Title: Os04g0607000 (OSJNBa0035M09.17 protein), Oryza sativa [Q7XS47]

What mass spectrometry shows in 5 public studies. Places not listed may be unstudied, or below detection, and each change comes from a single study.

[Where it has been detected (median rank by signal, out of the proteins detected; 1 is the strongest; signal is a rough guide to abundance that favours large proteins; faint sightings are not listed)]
• shoot (Oryza sativa with Rhizoctonia solani); no. 2200 of 4300 (1 study)
• shoot; no. 2300 of 4300 (1 study)
• seedling; no. 2400 of 4200 (1 study)
• leaf; no. 3600 of 7800 (3 studies, 2700 to 4000)

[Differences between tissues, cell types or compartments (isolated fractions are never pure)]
• Oryza sativa; seed vs leaf: 1.9-fold lower (n=3)